== Polar metabolites of the heart in young adult female C57BL/6 mice ==

Hearts from 3-month-old female C57BL/6NCrl mice were collected right after blood draw by cardiac puncture, snap frozen, and extracted with cold methanol and water. A targeted triple-quadrupole method measured a panel of small polar metabolites in negative ion mode. The data come from a study charting metabolic changes with age across many mouse organs.

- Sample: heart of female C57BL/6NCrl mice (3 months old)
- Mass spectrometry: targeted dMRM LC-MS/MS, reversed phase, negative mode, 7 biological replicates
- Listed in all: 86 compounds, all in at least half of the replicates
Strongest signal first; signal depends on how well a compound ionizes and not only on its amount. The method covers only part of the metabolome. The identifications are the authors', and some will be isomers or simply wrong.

Malic acid; Glycerol 3-phosphate; AMP or dGMP; Succinic acid; Glutathione; Taurine; Glutamic acid; Citric acid or Isocitric acid; Aspartic acid; NAD+; Glutathione disulfide; dGTP or ATP; Citramalic acid or 2-Hydroxyglutaric acid; UDP-glucose or UDP-galactose; Creatine; Pantothenic acid; UMP; dGDP or ADP.
Lactic acid; IMP; UDP-N-acetylglucosamine; Aconitic acid; Phenylalanine; 3-Hydroxybutyric acid; Uric acid; Tryptophan; Glutamine; Homocitric acid; Uridine; Carnitine; Coenzyme A; Phosphoethanolamine; 2-Phosphoglyceric acid; Fructose 1,6-bisphosphate; NADH; ITP.
CMP; Methionine; IDP; Tyrosine; 5'-Methylthioadenosine; Malonic acid; Adenylosuccinic acid; Xanthine; UTP; Dihydroxyacetone phosphate; FAD; UDP; Histidine; Hypoxanthine; Salicylic acid; cAMP; gamma-Glutamylcysteine; Threonine.
Citrulline; Serine; Maleic acid; CDP; Adenine; N-Acetylglucosamine 6-phosphate or N-Acetylglucosamine 1-phosphate; NADP+; Sphinganine; 2-Aminoadipic acid; Allantoin; Arginine; Carbamoylaspartic acid; Uracil; S-Adenosylhomocysteine; Asparagine; Pyridoxal 5'-phosphate; 2-Oxovaleric acid; Glyceric acid.
Creatinine; Pyruvic acid; GDP; Adipic acid or Methylglutaric acid or 2,2-Dimethylsuccinic acid; NADPH; Kynurenine; Argininosuccinic acid; Deoxyuridine; trans-4-Hydroxyproline; Leucine or Isoleucine; GTP; Pyridoxal; Cytidine; Proline.

TCA-cycle acids (malate, succinate, citrate or isocitrate), glycerol 3-phosphate and adenine nucleotides lead the list, as expected for a highly oxidative, energy-demanding muscle. NAD+ is comparatively strong here. The heart contains blood, which contributes to the measured pool.